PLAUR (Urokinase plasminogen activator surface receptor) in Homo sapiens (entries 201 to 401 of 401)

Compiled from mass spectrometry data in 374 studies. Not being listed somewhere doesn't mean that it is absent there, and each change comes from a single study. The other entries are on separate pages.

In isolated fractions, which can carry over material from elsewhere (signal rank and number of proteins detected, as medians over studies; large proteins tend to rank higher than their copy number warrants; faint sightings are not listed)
ASC52telo cells, extracellular vesicles | #450 of 3700 (1 study)
cardiac progenitor cells, extracellular vesicles | #270 of 1300 (1 study)
HS-5 cells, culture medium | #340 of 1900 (1 study)
SW480 cells, extracellular vesicles | #350 of 2000 (1 study)
AsPC-1 cells, culture medium | #300 of 1300 (1 study)
N/TERT keratinocytes, cell surface | #440 of 2800 (1 study)
ascites, extracellular vesicles | #460 of 2900 (1 study)
HCT116 cells, extracellular vesicles | #380 of 1800 (1 study)
glioma cells, extracellular vesicles | #280 of 980 (1 study)
KG-1a cells, SMA-resistant membranes | #460 of 2700 (1 study)
MIA PaCa-2 cells, culture medium | #470 of 2600 (1 study)
glioblastoma cells, culture medium | #490 of 2400 (1 study)
HCT116 cells, culture medium | #510 of 2500 (1 study)
MOLM-14 cells, extracellular vesicles | #550 of 2800 (1 study)
pancreatic cancer cell lines, culture medium | #440 of 1800 (1 study)
AGS cells, extracellular vesicles (Homo sapiens with Helicobacter pylori) | #450 of 1600 (1 study)
MDA-MB-231 cells, membranes | #740 of 4300 (1 study)
HF-TERT fibroblasts, cell surface (Homo sapiens with human cytomegalovirus) | #480 of 1700 (1 study)
MDA-MB-231 cells, culture medium | #620 of 2800 (2 studies, 550 to 680)
ARPE-19 cells, extracellular vesicles | #500 of 1700 (1 study)
LS1034 cells, culture medium | #920 of 5700 (1 study)
RS4;11 cells, cell surface | #640 of 2600 (1 study)
COLO 205 cells, extracellular vesicles | #570 of 2100 (1 study)
NBL-S cells, plasma membrane | #870 of 4800 (1 study)
REH cells, cell surface | #610 of 2300 (1 study)
SW480 cells, culture medium | #920 of 5100 (1 study)
umbilical vein endothelial cells, mitochondria | #730 of 2900 (1 study)
HT-29 cells, extracellular vesicles | #670 of 2300 (1 study)
EBV B lymphoblastoid cells, cell surface | #730 of 2700 (1 study)
engineered vascular tissue, soluble extract | #1300 of 8100 (1 study)
16HBE14o- cells, microvesicles | #860 of 3800 (1 study)
pancreatic cancer cell lines, cell surface | #840 of 3600 (1 study)
16HBE14o- cells, microvesicles (Homo sapiens with Mycobacteroides abscessus) | #980 of 4500 (1 study)
iPSC-derived cardiac fibroblast matrix, decellularized extracellular matrix | #1600 of 5700 (1 study)
A549 cells, early endosomes (Homo sapiens with Influenza A virus) | #1900 of 7400 (1 study)
A549 cells, late endosomes (Homo sapiens with Influenza A virus) | #2100 of 7200 (1 study)

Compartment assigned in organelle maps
plasma membrane | U2OS cells, MRC-5 cells, fibroblasts, HFFF2 cells, SGBS preadipocytes, THP-1 cells

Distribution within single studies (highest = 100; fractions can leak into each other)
pleura cancer cell lines 100, thyroid cancer cells 92, central nervous system cancer cell lines 58, pancreas cancer cell lines 46, down to prostate cancer cell lines 11
HBMEC/ciB cells plasma membrane 100, HBMEC/ciB cells crude membranes 66, hCMEC/D3 cells plasma membrane 35, hCMEC/D3 cells crude membranes 18
HCC1954 cells 100, BT-549 cells 68, HCC1937 cells 49, HCC70 cells 31, down to MCF7 cells 14
SUM149PT cells 100, HCC1143 cells 66, BT-20 cells 54, HCC38 cells 33, down to T47D cells 15
BT-549 cells 100, MDA-MB-231 cells 86, MDA-MB-468 cells 66, HCC1937 cells 66, down to HCC2157 cells 28
RKO cells 100, HT-29 cells 41, induced pluripotent stem cells 11
foreskin fibroblasts 100, embryonic stem cells 21, embryoid bodies 21
foreskin fibroblasts 100, embryoid bodies 29, embryonic stem cells 28
ECRF24 cells 100, Caki-1 cells 33, Caki-2 cells 23, ACHN cells 18, down to A-498 cells 14
REH cells cell surface 100, EBV B lymphoblastoid cells cell surface 94, RS4;11 cells cell surface 84
MOLM-13 cells 100, U-937 cells 67, PL-21 cells 43, SIG-M5 cells 40, down to ME-1 cells 3
RPMI-7951 cells 100, A375 cells 20, SK-MEL-3 cells 13, SK-MEL-1 cells 9, down to SH-4 cells 3
Kasumi-10 cells 100, ALL-PO cells 62, KOPN-8 cells 55, 697 cells 53, down to MN-60 cells 11
SU.86.86 cells 100, KYSE-270 cells 20
RPE1 cells 100, U2OS cells 97, HCT116 cells 32, HEK293T cells 5
SW1990 cells 100, AsPC-1 cells 97, Panc 10.05 cells 34, HPAC cells 25, down to MIA PaCa-2 cells 1
fractions of MDA-MB-231 cells: large extracellular vesicles 100, small extracellular vesicles 66, motile vesicles 46, blebbisomes 38

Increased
dBET6-resistant vs parental [human A1847 ovarian cancer cells]: 7.4-fold (n=4)
riboflavin-deficient vs 1 µM riboflavin medium, 96 h [human A375 melanoma cells]: 1.6-fold (n=5)
CR-1-31-B (10 nM, 36 h) vs DMSO [human A375 melanoma cells]: 2.4-fold (n=4)
BRAF-inhibitor-resistant A375R vs parental A375, both DMSO-treated [BRAF-inhibitor-resistant human A375R melanoma cells selected with PLX4032 vs human A375 melanoma cells]: 2.3-fold (n=4)
IFN-beta deltaS13 10x vs mock [human A549 lung epithelial cells carrying an ISG15-promoter Renilla reporter (AIR cells)]: 2.1-fold (n=3)
TGS1 knockdown vs control shRNA [human acute myeloid leukaemia cells]: 1.6-fold (n=3)
7 days storage vs immediate processing, citrate tube [large extracellular vesicles isolated from blood plasma of healthy adults]: quantified only in Citrate 7 d (n=3)
SARS-CoV infection vs mock, both vehicle-treated [primary normal human bronchial epithelial cells (NHBE) grown in culture]: 2.2-fold (n=6)
SARS-CoV-2 infection vs mock, both vehicle-treated [primary normal human bronchial epithelial cells (NHBE) grown in culture]: 4.2-fold (n=6)
ancestral SARS-CoV-2 (3 days) vs UV-inactivated ancestral virus [human Calu-3 lung adenocarcinoma cells]: 1.8-fold (n=3)
ancestral SARS-CoV-2 (3 days) vs not infected [human Calu-3 lung adenocarcinoma cells]: 1.8-fold (n=3)
alpha variant SARS-CoV-2 (3 days) vs not infected [human Calu-3 lung adenocarcinoma cells]: 1.9-fold (n=3)
ancestral SARS-CoV-2 (7 days) vs UV-inactivated ancestral virus [human Calu-3 lung adenocarcinoma cells]: 1.6-fold (n=3); this study has 2 more such comparisons
1% O2 for 24 h then 24 h normoxia vs healthy normoxia [choroid plexus organoids grown from a human stem cell line]: 2.1-fold (n=9)
interferon gamma (600 ng/ml, 48 h) vs DMSO vehicle control [colorectal cancer patient-derived organoid cells expanded in culture]: 14-fold (n=3)
Q-VD-OPh vs DMSO vehicle [normal human epidermal keratinocytes cultured from neonatal foreskin]: 2.1-fold (n=3)
Sendai virus (8 h) vs uninfected [human fibroblast cells]: 1.4-fold (n=2)
HSV-1 infection 36 h vs 0 h [human gingival fibroblasts cultured in vitro]: 1.7-fold (n=3)
HSV-1 infection 48 h vs 0 h [human gingival fibroblasts cultured in vitro]: 1.9-fold (n=3)
HSV-1 infection 72 h vs 0 h [human gingival fibroblasts cultured in vitro]: 2-fold (n=3)
TGFB1 (10 ng/mL, 48 h) vs untreated [human HCCLM3 hepatocellular carcinoma cells]: 9.1-fold (n=3)
auranofin vs untreated control [human HCT116 colorectal carcinoma cells]: 2.6-fold (n=3)
auxin-induced UPF1 depletion (24 h) vs DMSO [human HCT116 cells with auxin-inducible degron-tagged UPF1]: 1.8-fold (n=4)
CSC-enriched spheroids in serum-free 3D culture vs adherent parental cells in serum-containing medium [human HCT116 colorectal cancer cells]: 3-fold (n=3)
KRAS G12D vs wild-type KRAS expression [human HEK293 Flp-In T-REx cells with tetracycline-induced KRAS-APEX2 fusion]: 3.5-fold (n=3)
KRAS G13D vs wild-type KRAS expression [human HEK293 Flp-In T-REx cells with tetracycline-induced KRAS-APEX2 fusion]: 6.7-fold (n=3)
hypoxia (1% O2, 1 week) vs normoxia (21% O2) [human HEK293 wild-type cells]: 3.1-fold (n=3)
14 days on 2D polystyrene vs day 0 [CD34-positive hematopoietic stem cells from mobilized peripheral blood of healthy donors, expanded in vitro]: 3.5-fold (n=4)
simvastatin (25 µM, 48 h) vs vehicle control [human HepG2 cells]: 2.7-fold (n=3, technical repeats)
MG132 (from 2 h after infection) vs no MG132, in vaccinia virus infection at 12 h [human HFFF-TERT fibroblasts]: 1.4-fold (n=3)
miR-940 overexpression vs control pre-miR transfection [human HT-1080 fibrosarcoma cells]: 2.1-fold (n=4)
PSTK knockout vs wild type, both treated with BSO [human HT-1080 cells]: 2.1-fold (n=5)
10 µM DUBTAC A1 (48 h) vs DMSO [human Huh7 cells]: 1.5-fold (n=3)
iPSC-derived endothelial cells (day 21) vs undifferentiated iPSCs [human iPSC-derived endothelial cells vs human induced pluripotent stem cells]: 3.2-fold (n=3)
day 17 of differentiation vs day 0 [human induced pluripotent stem cells differentiated into keratinocytes in culture]: quantified only in Day 17 (n=5)
LPS (24 h) vs unstimulated [human iPSC-derived macrophages (KOLF2 line) differentiated in culture]: 3-fold (n=3)
LPS (100 ng/ml, 24 h) vs untreated [human iPSC-derived microglia from healthy control lines]: 5.4-fold (n=2, technical repeats)
day 4 of differentiation vs day 0 iPSCs [human Ff-I01 iPSCs differentiated into hepatocyte-like cells in 2D culture]: 4-fold (n=2)
erdafitinib-resistant vs parental [human JMSU1 bladder cancer cells]: 2.2-fold (n=3)
chronic BRAF-inhibitor resistant vs parental, both DMSO-treated [human K029A melanoma cells]: 13-fold (n=3)
CDS2 knockout vs control sgRNA [human K562 leukemia cells]: 4.9-fold (n=4)
triciribine (24 h) vs DMSO (24 h) [human KASUMI-2 acute lymphoblastic leukemia cells]: 1.3-fold (n=4)
TGF-β1 vs untreated [human LX-2 hepatic stellate cell line lysates]: 1.7-fold (n=6)
FGF2 (24 h) vs control [human MCF-7 breast cancer cells]: quantified only in FGF2 24 h (n=3)
wild-type FLI1 overexpression vs empty vector [human MEG-01 megakaryoblastic cells]: 1.9-fold (n=4)
JPH203 vs untreated [human MIA PaCa-2 pancreatic cancer cells]: 1.3-fold (n=3)
LPS (1 h) vs untreated [human monocyte-derived dendritic cells differentiated in culture from blood monocytes]: 4.1-fold (n=5)
M1 polarization (LPS + IFN-gamma) vs M2 polarization (IL-4 + IL-13) [in vitro polarized macrophages derived from blood monocytes of healthy donors]: 5.5-fold (n=3)
wheldone (1 µM, 24 h) vs DMSO [human OVCAR3 ovarian cancer cells]: 1.7-fold (n=3)
ATG9A knockout vs sgGAL4 control [human OVCAR-8 ovarian cancer cells]: 1.6-fold (n=3)
500 nM brequinar (7 days) vs DMSO [human PaTu-8902 pancreatic cancer cells]: 3-fold (n=3)
5 uM brequinar (7 days) vs DMSO [human PaTu-8902 pancreatic cancer cells]: 3.5-fold (n=3)
STAU1 knockdown vs control [human RD embryonal rhabdomyosarcoma cells]: 3.8-fold (n=3)
doxycycline-induced EWSR1-FLI1 knockdown vs untreated [human RD-ES Ewing sarcoma cells with doxycycline-inducible EWSR1-FLI1 shRNA]: 4.4-fold (n=3)
12 h after enzymatic dissociation vs undissociated monolayer [human induced pluripotent stem cell-derived retinal pigment epithelium monolayers]: 2.6-fold (n=3)
48 h after enzymatic dissociation vs undissociated monolayer [human induced pluripotent stem cell-derived retinal pigment epithelium monolayers]: 1.9-fold (n=3)
FLCN knockout vs FLCN wild-type [human RPTEC/TERT1 renal proximal tubular epithelial cells]: 2.7-fold (n=3)
10 µM TBBPA vs DMSO (8 days) [in vitro differentiated human SGBS adipocytes]: 1.8-fold (n=4)
3D culture vs 2D culture [human SK-HEP-1 hepatocellular carcinoma cells]: 2-fold (n=4)
2 days after wounding vs 1 day after wounding [full-thickness skin biopsies from leg wounds of healthy older adults]: 2.1-fold (n=14)
7 days after wounding vs 1 day after wounding [full-thickness skin biopsies from leg wounds of healthy older adults]: 1.7-fold (n=14)
CDS2 knockout vs control sgRNA [human SK-MEL-2 melanoma cells]: 2.3-fold (n=4)
EPEC-1 TirAA infection (2 h) vs uninfected [human SNU-C5 colorectal cancer cells]: 1.7-fold (n=2)
periprosthetic joint infection vs non-infectious arthroplasty failure [sonicate fluid from arthroplasty components removed at revision surgery from people]: 1.9-fold (n=24)
M1 polarisation (IFN-γ and LPS) vs unpolarised M0 [serum-free conditioned medium from PMA-differentiated human THP-1 macrophages]: 2.1-fold (n=3)
PMA-differentiated M0 macrophages vs undifferentiated THP-1 monocytes [PMA-differentiated human THP-1 macrophages vs human THP-1 cells]: 5.8-fold (n=3)
prostratin vs untreated [human U1 promonocytic cells latently infected with HIV-1]: 4.4-fold (n=3)
DON plus prostratin vs untreated [human U1 promonocytic cells latently infected with HIV-1]: 2.5-fold (n=3)
DON plus prostratin vs untreated [human U937 promonocytic cells]: 1.4-fold (n=3)
1 mM glyoxal (48 h) vs untreated [primary human umbilical vein endothelial cells (HUVEC)]: 2.4-fold (n=4)
recipients 4 weeks after transplantation vs donors before transplantation [urine of people in living kidney transplantation]: 1.9-fold (n=23)
recipients 1 year after transplantation vs donors before transplantation [urine of people in living kidney transplantation]: 1.9-fold (n=4)

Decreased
ITM2B knockdown vs control [migrasomes purified from human 786-O renal carcinoma cells]: 2.5-fold (n=3)
osteogenic induction for 14 days vs growth medium (day 0), mock control cells [human ASC/TERT1 adipose-derived mesenchymal stem cells carrying an empty vector]: 2.4-fold (n=3)
osteogenic induction for 14 days vs growth medium (day 0), control shRNA cells [human ASC/TERT1 adipose-derived mesenchymal stem cells carrying a control shRNA vector]: 8.3-fold (n=3)
chronic granulomatous disease vs healthy [purified blood neutrophil granulocytes from humans]: 1.9-fold (n=5)
SARS-CoV-2 infection (24 h) vs mock [human Calu-3 cells]: 1.9-fold (n=3)
subarachnoid hemorrhage vs control [cerebrospinal fluid from human patients]: 1.3-fold (n=4)
Torin vs DMSO [cultured human cells (FamC set)]: 1.4-fold (n=4)
3D bioreactor vs 2D plate culture, exomeres [conditioned medium of human DiFi colorectal cancer cells]: quantified only in Exomere 2D (n=3)
gefitinib-resistant HCC827/GR vs parental HCC827 [human HCC827 lung adenocarcinoma cells]: quantified only in HCC827 parental (n=3)
BRG1 knockout after 8 months vs early time point [human HCT116 colorectal cancer cells]: 2.7-fold (n=2)
CD44 siRNA knockdown vs control [human Hs578T breast cancer cells]: 1.3-fold (n=3)
ionizing radiation-induced senescence vs proliferating cells [human hTERT RPE-1 retinal pigment epithelial cells]: 2.8-fold (n=4)
DMAG-17 (3 days) vs untreated [proliferative early-passage human IMR90 lung fibroblasts]: 1.7-fold (n=3)
serum starvation (0.01% FBS, 1 day) vs complete medium [proliferative early-passage human IMR90 lung fibroblasts]: 1.9-fold (n=3)
replicative senescence vs proliferative cells [human IMR90 lung fibroblasts]: 1.6-fold (n=4)
iPSC 201B7 vs parental dermal fibroblasts [human induced pluripotent stem cells 201B7 vs human dermal fibroblasts HDF1388 in culture]: quantified only in Fibroblasts (n=3)
day 9 of differentiation vs day 0 iPSCs [human Ff-I01 iPSCs differentiated into hepatocyte-like cells in 2D culture]: 2.1-fold (n=3)
day 11 of differentiation vs day 0 iPSCs [human Ff-I01 iPSCs differentiated into hepatocyte-like cells in 2D culture]: 5.3-fold (n=3)
day 13 of differentiation vs day 0 iPSCs [human Ff-I01 iPSCs differentiated into hepatocyte-like cells in 2D culture]: 6.9-fold (n=3)
M2a vs M1 polarization, both in 2D culture [human macrophages cultured on type I collagen]: 4.2-fold (n=2)
M2a vs M1 polarization, both in 3D collagen gel [human macrophages cultured on type I collagen]: 12-fold (n=2)
E6 medium (no FGF2 or TGFβ, 48 h) vs E8 medium [conditioned culture medium of human Man-13 embryonic stem cells]: 11-fold (n=4)
palbociclib (7 days) vs DMSO [serum-free culture medium of human MDA-MB-231 breast cancer cells]: 1.4-fold (n=3)
radioresistant vs parental (radiosensitive) [human MDA-MB-231 triple-negative breast cancer cells]: 3-fold (n=3)
0.5 µM decitabine vs untreated [human MOLM-13 acute myeloid leukemia cells]: 2.6-fold (n=4)
0.5 µM azacytidine vs untreated [human MOLM-13 acute myeloid leukemia cells]: 2.1-fold (n=4)
100 nM crenolanib vs DMSO control [human MOLM-14 acute myeloid leukemia cells]: 1.5-fold (n=3)
crenolanib plus HPI-1 combination vs DMSO control [human MOLM-14 acute myeloid leukemia cells]: 1.5-fold (n=3)
100 nM crenolanib vs DMSO control [extracellular vesicles secreted by human MOLM-14 acute myeloid leukemia cells]: 2.1-fold (n=3)
10 nM crenolanib plus 50 nM HPI-1 vs DMSO control [extracellular vesicles secreted by human MOLM-14 acute myeloid leukemia cells]: 2.1-fold (n=3)
M2a (M-CSF, then IL-4 and IL-13) vs M1 (GM-CSF, then LPS and IFN-γ) [primary human monocyte-derived macrophages differentiated in vitro from blood CD14+ monocytes]: 6.1-fold (n=4)
M2c (M-CSF, then IL-10) vs M1 (GM-CSF, then LPS and IFN-γ) [primary human monocyte-derived macrophages differentiated in vitro from blood CD14+ monocytes]: 11-fold (n=4)
extracellular ORF8 (48 h) vs mock [human monocyte-derived M1 macrophages (M-CSF differentiated, then LPS and IFN-γ for 2 days)]: 1.7-fold (n=3)
IGF1 supplementation vs none, day 3 of differentiation [primary human myotubes differentiated in culture from skeletal muscle myoblasts in serum-free medium]: 2.5-fold (n=4)
IFN-γ (48 h) vs no IFN-γ, both with PTP4A1 siRNA [human NCI-H1944 lung adenocarcinoma cells]: 1.3-fold (n=3)
PAR2 agonist AC 264613 (100 µM, 3 h) vs untreated [neutrophil extracellular traps released by human blood neutrophils]: 6.2-fold (n=3)
radioresistant OE33R vs parental radiosensitive OE33P [human OE33 oesophageal adenocarcinoma cells]: 2-fold (n=4)
SHP099 vs DMSO [conditioned medium of human pancreatic stellate cells]: 1.8-fold (n=3)
crenolanib vs PDGFB [conditioned medium of human pancreatic stellate cells]: 2.2-fold (n=3)
5 uM brequinar (24 h) vs DMSO [human PaTu-8988T pancreatic cancer cells]: 1.6-fold (n=3)
palbociclib 6 days vs 2 days [human RPE1 cells arrested in G1 with palbociclib]: 1.5-fold (n=3)
palbociclib alone (enlarged) vs palbociclib plus Torin1 for 6 days [human RPE1 cells arrested in G1 with palbociclib]: 2-fold (n=3)
enlarged cells vs contact-inhibited cells, both in palbociclib for 6 days [human RPE1 cells arrested in G1 with palbociclib]: 1.8-fold (n=3)
10 µM TBBPS vs DMSO (4 days) [in vitro differentiated human SGBS adipocytes]: 1.5-fold (n=4)
10 µM TCBPS vs DMSO (4 days) [in vitro differentiated human SGBS adipocytes]: 1.7-fold (n=4)
10 µM L41 (72 h) vs untreated [human U251 glioblastoma cells]: 2.1-fold (n=3)
oscillatory shear stress vs static [human umbilical vein endothelial cells (HUVEC) cultured under flow or static conditions]: 1.7-fold (n=4)

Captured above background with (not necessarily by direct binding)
HA-calnexin pull-down vs HA tag alone, mock-infected [anti-HA pull-downs from human A549 cells constitutively expressing HA-tagged proteins]: quantified only in CNX mock (n=4)
anti-PD-L1 proximity biotinylation pull-down vs IgG1 isotype control [streptavidin pull-downs of surface proximity-biotinylated proteins from human BLM melanoma cells]: 4-fold (n=3)
biotinylated glycoproteins vs non-biotinylated background, parental cells [cell surface of human 293T cells]: quantified only in PAR surface (n=4)
biotinylated glycoproteins vs non-biotinylated background, TECPR2 mutant cells [cell surface of human 293T cells]: quantified only in MUT surface (n=4)
TLR7 probe vs IgG control [streptavidin pull-downs of cell-surface proximity-labelled human MEL562 melanoma cells]: quantified only in TLR7 probe (n=3)
galectin-9 IP vs isotype IgG IP [anti-galectin-9 immunoprecipitates from human monocyte-derived dendritic cells vs anti-IgG isotype control immunoprecipitates from human monocyte-derived dendritic cells]: quantified only in Gal9 IP (n=3)
Menin-GFP pull-down vs control agarose beads, VTP-50469 treated cells [nuclear extract pull-downs from human MV4-11 cells expressing doxycycline-induced Menin-GFP]: quantified only in VTP Menin-GFP (n=3)
MSLN immunoprecipitation in wild-type vs MSLN knockout cells [anti-mesothelin immunoprecipitates from human NOMO-1 acute myeloid leukemia cells]: 93-fold (n=5)
basolateral biotinylated pull-down vs non-biotinylated background [NeutrAvidin pull-downs from polarized human T84 cell monolayers on transwell inserts]: 5.5-fold (n=4)
surface-biotinylated capture vs control capture, normoxia [streptavidin pull-downs from human U87MG glioma cells]: quantified only in Surface normoxia (n=3)
surface-biotinylated capture vs control capture, hypoxia [streptavidin pull-downs from human U87MG glioma cells]: quantified only in Surface hypoxia (n=3)
endocytosed biotinylated capture vs control capture, normoxia [streptavidin pull-downs from human U87MG glioma cells]: quantified only in Endocytosed normoxia (n=3)
endocytosed biotinylated capture vs control capture, hypoxia [streptavidin pull-downs from human U87MG glioma cells]: quantified only in Endocytosed hypoxia (n=3)

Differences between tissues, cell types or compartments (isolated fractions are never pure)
P2 subpopulation vs unfractionated bulk sEVs [Homo sapiens cardiac progenitor cells extracellular vesicles]: 2.5-fold higher (n=4)
P3 vs P2 subpopulation [small extracellular vesicles from human cardiac progenitor cell cultures, SEC-separated]: 2.4-fold lower (n=4)
membrane/organelle fraction vs cytosol, resting cells [Homo sapiens CD4+ T cells]: 5.2-fold higher (n=3)
foreskin fibroblasts vs H9 embryonic stem cells [Homo sapiens]: 4.6-fold higher (n=3)
foreskin fibroblasts vs HS980 embryonic stem cells [Homo sapiens]: 3.6-fold higher (n=3)
HBMEC/ciB vs hCMEC/D3 plasma membrane [Homo sapiens plasma membrane]: 2.8-fold higher (n=3)
immortalized HCMEC/D3 cells vs primary HBMVEC [Homo sapiens]: 2.8-fold lower (n=3)
HT-29 cells vs iPSCs [Homo sapiens]: 3.7-fold higher (n=3)
HUVECs vs iPSCs [Homo sapiens]: 4.4-fold higher (n=3)
low-density vs normal-density neutrophils, both from G-CSF-treated donors [Homo sapiens]: 6.2-fold lower (n=6)
low-density vs normal-density neutrophils, both after surgery [Homo sapiens]: 4.2-fold lower (n=4)
RKO cells vs iPSCs [Homo sapiens]: 9.1-fold higher (n=3)
small extracellular vesicles vs cell lysate [human SW480 colorectal cancer cells]: quantified only in SW480 sEV (n=3)
small extracellular vesicles vs cell lysate [human SW620 colorectal cancer cells]: quantified only in SW620 sEV (n=3)
large extracellular vesicles vs cell lysate [human SW620 colorectal cancer cells]: quantified only in SW620 lEV (n=3)